MRPL41 – Uncharacterized protein, Gallus gallus

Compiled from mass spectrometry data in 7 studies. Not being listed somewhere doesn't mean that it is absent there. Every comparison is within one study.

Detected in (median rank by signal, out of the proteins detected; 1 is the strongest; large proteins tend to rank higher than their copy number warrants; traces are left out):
midbrain | no. 1700 of 5800 (1 study)
DT40 cells | no. 2200 of 5100 (2 studies, 1600 to 2800)
liver | no. 2500 of 5300 (1 study)
chondrogenic micromass culture | no. 2800 of 5900 (1 study)
brain | no. 3800 of 6300 (1 study)

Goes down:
day 15 vs day 1 of chondrogenic culture, in chondrogenic micromass cultures from chicken embryonic limb bud chondroprogenitor cells: 2.6x (n=3)
day 6 vs day 1 of chondrogenic culture, in chondrogenic micromass cultures from chicken embryonic limb bud chondroprogenitor cells: 1.7x (n=3)

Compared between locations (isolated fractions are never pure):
migrasomes (trypsin) vs cell body, in Gallus gallus embryo cells: 2x higher (n=2)